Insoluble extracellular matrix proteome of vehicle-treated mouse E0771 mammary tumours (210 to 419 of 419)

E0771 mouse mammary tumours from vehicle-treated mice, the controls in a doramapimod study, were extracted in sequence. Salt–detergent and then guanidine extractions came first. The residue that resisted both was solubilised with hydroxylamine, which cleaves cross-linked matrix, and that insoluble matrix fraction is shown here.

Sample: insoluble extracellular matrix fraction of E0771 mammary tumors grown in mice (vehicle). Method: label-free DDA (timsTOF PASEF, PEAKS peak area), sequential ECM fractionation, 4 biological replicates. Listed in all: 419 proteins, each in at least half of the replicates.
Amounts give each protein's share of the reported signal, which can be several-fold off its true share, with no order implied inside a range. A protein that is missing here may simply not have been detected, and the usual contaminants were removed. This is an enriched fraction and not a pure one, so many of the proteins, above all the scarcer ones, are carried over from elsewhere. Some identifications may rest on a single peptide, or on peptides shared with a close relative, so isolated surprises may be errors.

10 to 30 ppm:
CD44 antigen (Cd44) [P15379]: known location: cell membrane and cell projection; Cysteine-rich protein 1 (Crip1) [P63254]; DnaJ homolog subfamily A member 1 (Dnaja1) [P63037]: known location: membrane and cytoplasm; Eukaryotic translation initiation factor 3 subunit A (Eif3a) [P23116]: known location: cytoplasm and cytoskeleton; ELAV-like protein 1 (Elavl1) [P70372]: known location: cytoplasm and nucleus; H/ACA ribonucleoprotein complex subunit 1 (Gar1) [Q9CY66]: known location: nucleus and nucleolus; Delta(14)-sterol reductase LBR (Lbr) [Q3U9G9]: known location: nucleus and cytoplasm; 26S proteasome regulatory subunit 10B (Psmc6) [P62334]: known location: cytoplasm and nucleus; Reticulocalbin-1 (Rcn1) [Q05186]: known location: endoplasmic reticulum; Ribonuclease inhibitor (Rnh1) [Q91VI7]: known location: cytoplasm and nucleus; RNA-binding protein with serine-rich domain 1 (Rnps1) [Q99M28]: known location: nucleus and cytoplasm; Stomatin-like protein 2, mitochondrial (Stoml2) [Q99JB2]: known location: cell membrane and mitochondrion; Thioredoxin (Txn) [P10639]: known location: nucleus and cytoplasm; Ubiquitin-associated protein 2-like (Ubap2l) [Q80X50]: known location: nucleus and chromosome.

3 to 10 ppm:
A-kinase anchor protein 8 (Akap8) [Q9DBR0]: known location: nucleus and nucleolus; Annexin A11 (Anxa11) [P97384]: known location: cytoplasm and melanosome; AT-rich interactive domain-containing protein 1B (Arid1b) [E9Q4N7]: known location: nucleus; ATP synthase peripheral stalk subunit d, mitochondrial (Atp5pd) [Q9DCX2]: known location: mitochondrion; Multifunctional protein CAD (Cad) [B2RQC6]: known location: cytoplasm and nucleus; Caprin-1 (Caprin1) [Q60865]: known location: cytoplasm and cytoplasmic ribonucleoprotein granule; Caveolae-associated protein 2 (Cavin2) [Q63918]: known location: cytoplasm and cytosol; Chromobox protein homolog 3 (Cbx3) [P23198]: known location: nucleus; MICOS complex subunit Mic25 (Chchd6) [Q91VN4]: known location: mitochondrion; Chromatin target of PRMT1 protein (Chtop) [Q9CY57]: known location: nucleus and nucleolus; CCHC-type zinc finger nucleic acid binding protein (Cnbp) [P53996]: known location: nucleus and cytoplasm; Cytochrome c oxidase subunit 6B1 (Cox6b1) [P56391]: known location: mitochondrion; Cytochrome b5 type B (Cyb5b) [Q9CQX2]: known location: mitochondrion; Probable ATP-dependent RNA helicase DDX17 (Ddx17) [Q501J6]: known location: nucleus and nucleolus; Nucleolar RNA helicase 2 (Ddx21) [Q9JIK5]: known location: nucleus and nucleolus; ATP-dependent RNA helicase A (Dhx9) [O70133]: known location: nucleus and nucleoplasm; DnaJ homolog subfamily A member 2 (Dnaja2) [Q9QYJ0]: known location: membrane; Destrin (Dstn) [Q9R0P5]; EMILIN-1 (Emilin1) [Q99K41]: known location: secreted and extracellular space; Enhancer of rudimentary homolog (Erh) [P84089]: known location: nucleus; RNA-binding protein EWS (Ewsr1) [Q61545]: known location: nucleus and cytoplasm; Far upstream element-binding protein 1 (Fubp1) [Q91WJ8]: known location: nucleus.
Polypeptide N-acetylgalactosaminyltransferase 1 (Galnt1) [O08912]: known location: Golgi and secreted; Glycerol-3-phosphate dehydrogenase, mitochondrial (Gpd2) [Q64521]: known location: mitochondrion; Gelsolin (Gsn) [P13020]: known location: cytoplasm and cytoskeleton; Heat shock protein beta-1 (Hspb1) [P14602]: known location: cytoplasm and nucleus; Inter-alpha-trypsin inhibitor heavy chain H1 (Itih1) [Q61702]: known location: secreted; LEM domain-containing protein 2 (Lemd2) [Q6DVA0]: known location: nucleus and cytoplasm; Legumain (Lgmn) [O89017]: known location: lysosome; Muscleblind-like protein 1 (Mbnl1) [Q9JKP5]: known location: nucleus and cytoplasm; Microfibrillar-associated protein 2 (Mfap2) [P55002]: known location: secreted and extracellular space; Cytochrome c oxidase subunit 2 (Mtco2) [P00405]: known location: mitochondrion; Nascent polypeptide-associated complex subunit alpha, muscle-specific form (Naca) [P70670]: known location: cytoplasm and nucleus; E3 ubiquitin-protein ligase NEDD4 (Nedd4) [P46935]: known location: cytoplasm and nucleus; H/ACA ribonucleoprotein complex subunit 3 (Nop10) [Q9CQS2]: known location: nucleus and nucleolus; Nuclear pore complex protein Nup214 (Nup214) [Q80U93]: known location: nucleus and nuclear pore complex; Nuclear pore complex protein Nup54 (Nup54) [Q8BTS4]: known location: nucleus and nuclear pore complex; Programmed cell death 6-interacting protein (Pdcd6ip) [Q9WU78]: known location: cytoplasm and cytosol; Plasminogen (Plg) [P20918]: known location: secreted; Liprin-beta-1 (Ppfibp1) [Q8C8U0]: known location: cytoplasm and cell cortex; 26S proteasome regulatory subunit 6A (Psmc3) [O88685]: known location: cytoplasm and nucleus; Peroxidasin homolog (Pxdn) [Q3UQ28]: known location: secreted and extracellular space; Small ribosomal subunit protein RACK1 (Rack1) [P68040]: known location: cell membrane and cytoplasm; UV excision repair protein RAD23 homolog B (Rad23b) [P54728]: known location: nucleus and cytoplasm.
mRNA export factor (Rae1) [Q8C570]: known location: cytoplasm and nucleus; RNA-binding protein Raly (Raly) [Q64012]: known location: nucleus; RNA-binding protein 39 (Rbm39) [Q8VH51]: known location: nucleus; Large ribosomal subunit protein uL11 (Rpl12) [P35979]: known location: cytoplasm; Large ribosomal subunit protein eL22 (Rpl22) [P67984]: known location: cytoplasm; Large ribosomal subunit protein uL24 (Rpl26) [P61255]: known location: cytoplasm; Large ribosomal subunit protein eL30 (Rpl30) [P62889]: known location: cytoplasm; Large ribosomal subunit protein uL29 (Rpl35) [Q6ZWV7]: known location: cytoplasm; Large ribosomal subunit protein eL33 (Rpl35a) [O55142]: known location: cytoplasm; Large ribosomal subunit protein eL38 (Rpl38) [Q9JJI8]: known location: cytoplasm; Small ribosomal subunit protein eS12 (Rps12) [P63323]: known location: nucleus and nucleolus; Small ribosomal subunit protein uS12 (Rps23) [P62267]: known location: cytoplasm and cytosol; Small ribosomal subunit protein eS27 (Rps27) [Q6ZWU9]: known location: cytoplasm and nucleus; Small ribosomal subunit protein eS27-like (Rps27l) [Q6ZWY3]; Small ribosomal subunit protein uS7 (Rps5) [P97461]: known location: cytoplasm and nucleus; RuvB-like 1 (Ruvbl1) [P60122]: known location: nucleus and nucleoplasm; Protein SEC13 homolog (Sec13) [Q9D1M0]: known location: cytoplasmic vesicle and copii-coated vesicle membrane; SERPINE1 mRNA-binding protein 1 (Serbp1) [Q9CY58]: known location: cytoplasm and nucleus; Splicing factor 3A subunit 1 (Sf3a1) [Q8K4Z5]: known location: nucleus; Splicing factor 3B subunit 1 (Sf3b1) [Q99NB9]: known location: nucleus; Splicing factor 3B subunit 4 (Sf3b4) [Q8QZY9]: known location: nucleus; Small nuclear ribonucleoprotein Sm D1 (Snrpd1) [P62315]: known location: cytoplasm and cytosol.
Small nuclear ribonucleoprotein F (Snrpf) [P62307]: known location: cytoplasm and cytosol; Small nuclear ribonucleoprotein G (Snrpg) [P62309]: known location: cytoplasm and cytosol; Sterol O-acyltransferase 1 (Soat1) [Q61263]: known location: endoplasmic reticulum; Protein SON (Son) [Q9QX47]: known location: nucleus; Serine/arginine repetitive matrix protein 2 (Srrm2) [Q8BTI8]: known location: nucleus; Serine/arginine-rich splicing factor 5 (Srsf5) [O35326]: known location: nucleus; SUN domain-containing protein 1 (Sun1) [Q9D666]: known location: nucleus and cytoplasmic vesicle; Tapasin (Tapbp) [Q9R233]: known location: endoplasmic reticulum; TAR DNA-binding protein 43 (Tardbp) [Q921F2]: known location: nucleus and cytoplasm; Testin (Tes) [P47226]: known location: cytoplasm and cell junction; Mitochondrial import inner membrane translocase subunit TIM50 (Timm50) [Q9D880]: known location: mitochondrion; Mitochondrial import receptor subunit TOM70 (Tomm70) [Q9CZW5]: known location: mitochondrion; Tropomyosin alpha-3 chain (Tpm3) [P21107]: known location: cytoplasm and cytoskeleton; Transcription intermediary factor 1-beta (Trim28) [Q62318]: known location: nucleus; Tubulin alpha-1C chain (Tuba1c) [P68373]: known location: cytoplasm and cytoskeleton; Tubulin alpha-4A chain (Tuba4a) [P68368]: known location: cytoplasm and cytoskeleton; Elongation factor Tu, mitochondrial (Tufm) [Q8BFR5]: known location: mitochondrion.

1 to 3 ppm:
Apoptotic chromatin condensation inducer in the nucleus (Acin1) [Q9JIX8]: known location: nucleus and nucleoplasm; Protein ELYS (Ahctf1) [Q8CJF7]: known location: chromosome and centromere; Apoptosis-inducing factor 1, mitochondrial (Aifm1) [Q9Z0X1]: known location: mitochondrion and cytoplasm; Apolipoprotein A-I (Apoa1) [Q00623]: known location: secreted; ADP-ribosylation factor GTPase-activating protein 2 (Arfgap2) [Q99K28]: known location: cytoplasm and Golgi; Beta-2-microglobulin (B2m) [P01887]: known location: secreted; BAG family molecular chaperone regulator 2 (Bag2) [Q91YN9]; B-cell receptor-associated protein 31 (Bcap31) [Q61335]: known location: endoplasmic reticulum; Coiled-coil domain-containing protein 18 (Ccdc18) [Q640L5]: known location: cytoplasm and cytoskeleton.
Charged multivesicular body protein 5 (Chmp5) [Q9D7S9]: known location: cytoplasm and cytosol; Chloride intracellular channel protein 1 (Clic1) [Q9Z1Q5]: known location: nucleus and cytoplasm; Clathrin interactor 1 (Clint1) [Q99KN9]: known location: cytoplasm and perinuclear region; Clathrin light chain A (Clta) [O08585]: known location: cytoplasmic vesicle membrane and membrane; Src substrate cortactin (Cttn) [Q60598]: known location: cytoplasm and cytoskeleton; DAZ-associated protein 1 (Dazap1) [Q9JII5]: known location: cytoplasm and nucleus; Dolichyl-diphosphooligosaccharide--protein glycosyltransferase 48 kDa subunit (Ddost) [O54734]: known location: endoplasmic reticulum; DnaJ homolog subfamily C member 11 (Dnajc11) [Q5U458]: known location: mitochondrion; Eukaryotic translation initiation factor 3 subunit D (Eif3d) [O70194]: known location: cytoplasm.
Eukaryotic translation initiation factor 4 gamma 1 (Eif4g1) [Q6NZJ6]: known location: cytoplasm and nucleus; Four and a half LIM domains protein 3 (Fhl3) [Q9R059]: known location: nucleus and cytoplasm; Pre-mRNA 3'-end-processing factor FIP1 (Fip1l1) [Q9D824]: known location: nucleus; Fos-related antigen 1 (Fosl1) [P48755]: known location: nucleus; Guanine nucleotide-binding protein G(i) subunit alpha-2 (Gnai2) [P08752]: known location: cytoplasm and cytoskeleton; Golgi reassembly-stacking protein 2 (Gorasp2) [Q99JX3]: known location: Golgi and endoplasmic reticulum; GTP-binding protein 4 (Gtpbp4) [Q99ME9]: known location: nucleus and nucleolus; Interferon-activable protein 211 (Ifi211) [P0DOV1]: known location: nucleus; Putative RNA-binding protein Luc7-like 1 (Luc7l) [Q9CYI4].
Lymphocyte antigen 6C1 (Ly6c1) [P0CW02]: known location: cell membrane; Alpha-mannosidase 2 (Man2a1) [P27046]: known location: Golgi; Mitogen-activated protein kinase kinase kinase kinase 4 (Map4k4) [P97820]: known location: cytoplasm; DNA replication licensing factor MCM3 (Mcm3) [P25206]: known location: nucleus and chromosome; Adenylyltransferase and sulfurtransferase MOCS3 (Mocs3) [A2BDX3]: known location: cytoplasm and cytosol; Large ribosomal subunit protein mL43 (Mrpl43) [Q99N89]: known location: mitochondrion; MKI67 FHA domain-interacting nucleolar phosphoprotein (Nifk) [Q91VE6]: known location: nucleus and nucleolus; Ribosome biogenesis protein NOP53 (Nop53) [Q8BK35]: known location: nucleus and nucleolus; Nuclear pore complex protein Nup107 (Nup107) [Q8BH74]: known location: nucleus and nuclear pore complex.
Polyadenylate-binding protein 2 (Pabpn1) [Q8CCS6]: known location: cytoplasm and nucleus; Peptidyl-prolyl cis-trans isomerase G (Ppig) [A2AR02]: known location: nucleus; 26S proteasome regulatory subunit 6B (Psmc4) [P54775]: known location: cytoplasm and nucleus; Paraspeckle component 1 (Pspc1) [Q8R326]: known location: nucleus and nucleolus; RNA-binding motif, single-stranded-interacting protein 1 (Rbms1) [Q91W59]: known location: nucleus; Large ribosomal subunit protein eL31 (Rpl31) [P62900]: known location: cytoplasm; Dolichyl-diphosphooligosaccharide--protein glycosyltransferase subunit 2 (Rpn2) [Q9DBG6]: known location: endoplasmic reticulum; Small ribosomal subunit protein uS14 (Rps29) [P62274]: known location: cytoplasm and cytosol; Probable ribosome biogenesis protein RLP24 (Rsl24d1) [Q99L28]: known location: nucleus and nucleolus.
Protein transport protein Sec31A (Sec31a) [Q3UPL0]: known location: cytoplasm and cytoplasmic vesicle; Protein sel-1 homolog 1 (Sel1l) [Q9Z2G6]: known location: endoplasmic reticulum; Splicing factor 3A subunit 2 (Sf3a2) [Q62203]: known location: nucleus; Sideroflexin-3 (Sfxn3) [Q91V61]: known location: mitochondrion; Solute carrier family 25 member 3 (Slc25a3) [Q8VEM8]: known location: mitochondrion; SNW domain-containing protein 1 (Snw1) [Q9CSN1]: known location: nucleus; Sequestosome-1 (Sqstm1) [Q64337]: known location: cytoplasmic vesicle and autophagosome; Serrate RNA effector molecule homolog (Srrt) [Q99MR6]: known location: nucleus and nucleoplasm; Translocon-associated protein subunit gamma (Ssr3) [Q9DCF9]: known location: endoplasmic reticulum.
Translocon-associated protein subunit delta (Ssr4) [Q62186]: known location: endoplasmic reticulum; Antigen peptide transporter 1 (Tap1) [P21958]: known location: endoplasmic reticulum; T-complex protein 1 subunit alpha (Tcp1) [P11983]: known location: cytoplasm and cytosol; Transmembrane 9 superfamily member 3 (Tm9sf3) [Q9ET30]: known location: membrane; Transmembrane emp24 domain-containing protein 9 (Tmed9) [Q99KF1]: known location: endoplasmic reticulum and Golgi; Transportin-1 (Tnpo1) [Q8BFY9]: known location: cytoplasm and nucleus; Mitochondrial import receptor subunit TOM22 homolog (Tomm22) [Q9CPQ3]: known location: mitochondrion; Torsin-1A-interacting protein 1 (Tor1aip1) [Q921T2]: known location: nucleus; Ubiquitin-associated protein 2 (Ubap2) [Q91VX2]: known location: nucleus and chromosome.
Vesicle-associated membrane protein-associated protein A (Vapa) [Q9WV55]: known location: endoplasmic reticulum and cell membrane; Zyxin (Zyx) [Q62523]: known location: cytoplasm and cytoskeleton.

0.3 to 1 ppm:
Proteasomal ubiquitin receptor ADRM1 (Adrm1) [Q9JKV1]: known location: cytoplasm and nucleus; MICOS complex subunit Mic27 (Apool) [Q78IK4]: known location: mitochondrion; Complement component 1 Q subcomponent-binding protein, mitochondrial (C1qbp) [O35658]: known location: mitochondrion and nucleus; Calcium/calmodulin-dependent protein kinase type II subunit delta (Camk2d) [Q6PHZ2]: known location: cell membrane and sarcolemma; Enhancer of mRNA-decapping protein 4 (Edc4) [Q3UJB9]: known location: cytoplasm and p-body; Eukaryotic translation initiation factor 3 subunit C (Eif3c) [Q8R1B4]: known location: cytoplasm; Endoplasmic reticulum membrane protein complex subunit 7 (Emc7) [Q9EP72]: known location: endoplasmic reticulum; Endoplasmic reticulum lectin 1 (Erlec1) [Q8VEH8]: known location: endoplasmic reticulum; Coagulation factor XIII A chain (F13a1) [Q8BH61]: known location: cytoplasm and secreted; Constitutive coactivator of PPAR-gamma-like protein 1 (FAM120A) [Q6A0A9]: known location: cytoplasm and cell membrane; Ras GTPase-activating protein-binding protein 1 (G3bp1) [P97855]: known location: cytoplasm and cytosol; Golgi integral membrane protein 4 (Golim4) [Q8BXA1]: known location: Golgi and endosome membrane; IgE-binding protein (Iap) [P03975]; Kinectin (Ktn1) [Q61595]: known location: endoplasmic reticulum; La-related protein 4 (Larp4) [Q8BWW4]: known location: cytoplasm and stress granule; Cation-dependent mannose-6-phosphate receptor (M6pr) [P24668]: known location: lysosome; Glutathione S-transferase 3, mitochondrial (Mgst3) [Q9CPU4]: known location: mitochondrion; Small ribosomal subunit protein bS21m (Mrps21) [P58059]: known location: mitochondrion; NADH dehydrogenase [ubiquinone] 1 alpha subcomplex subunit 8 (Ndufa8) [Q9DCJ5]: known location: mitochondrion; NADH dehydrogenase [ubiquinone] 1 beta subcomplex subunit 10 (Ndufb10) [Q9DCS9]: known location: mitochondrion; NADH dehydrogenase [ubiquinone] iron-sulfur protein 5 (Ndufs5) [Q99LY9]: known location: mitochondrion.
Nucleoporin Nup43 (Nup43) [P59235]: known location: chromosome and centromere; Nucleoporin p58/p45 (Nup58) [Q8R332]: known location: nucleus and nuclear pore complex; Nuclear pore complex protein Nup98-Nup96 (Nup98) [Q6PFD9]: known location: nucleus and nuclear pore complex; Procollagen C-endopeptidase enhancer 1 (Pcolce) [Q61398]: known location: secreted; PDZ and LIM domain protein 1 (Pdlim1) [O70400]: known location: cytoplasm and cytoskeleton; Membrane-associated progesterone receptor component 2 (Pgrmc2) [Q80UU9]: known location: membrane and nucleus; PHD finger-like domain-containing protein 5A (Phf5a) [P83870]: known location: nucleus; Perilipin-3 (Plin3) [Q9DBG5]: known location: lipid droplet and endosome membrane; Nuclear envelope pore membrane protein POM 121 (Pom121) [Q8K3Z9]: known location: nucleus and nuclear pore complex; Phostensin (Ppp1r18) [Q8BQ30]: known location: cytoplasm and cytoskeleton; Pre-mRNA-processing factor 40 homolog A (Prpf40a) [Q9R1C7]: known location: nucleus; Polypyrimidine tract-binding protein 1 (Ptbp1) [P17225]: known location: nucleus; Pre-mRNA-splicing factor RBM22 (Rbm22) [Q8BHS3]: known location: nucleus and cytoplasm; Ribosome biogenesis regulatory protein homolog (Rrs1) [Q9CYH6]: known location: nucleus and nucleolus; Splicing factor 1 (Sf1) [Q64213]: known location: nucleus; Splicing factor 3B subunit 6 (Sf3b6) [P59708]: known location: nucleus; SPARC (Sparc) [P07214]: known location: secreted and extracellular space; Surfeit locus protein 4 (Surf4) [Q64310]: known location: endoplasmic reticulum and Golgi; Transcription elongation regulator 1 (Tcerg1) [Q8CGF7]: known location: nucleus; UBX domain-containing protein 1 (Ubxn1) [Q922Y1]: known location: cytoplasm; WD repeat-containing protein 46 (Wdr46) [Q9Z0H1]: known location: nucleus and nucleolus.
Y-box-binding protein 1 (Ybx1) [P62960]: known location: cytoplasm and nucleus; BUB3-interacting and GLEBS motif-containing protein ZNF207 (Znf207) [Q9JMD0]: known location: nucleus and chromosome.

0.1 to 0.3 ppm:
H/ACA ribonucleoprotein complex subunit DKC1 (Dkc1) [Q9ESX5]: known location: nucleus and nucleolus; Epiplakin (Eppk1) [Q8R0W0]: known location: cytoplasm and cytoskeleton; Poly(U)-binding-splicing factor PUF60 (Puf60) [Q3UEB3]: known location: nucleus; Signal transducing adapter molecule 1 (Stam) [P70297]: known location: cytoplasm and early endosome membrane.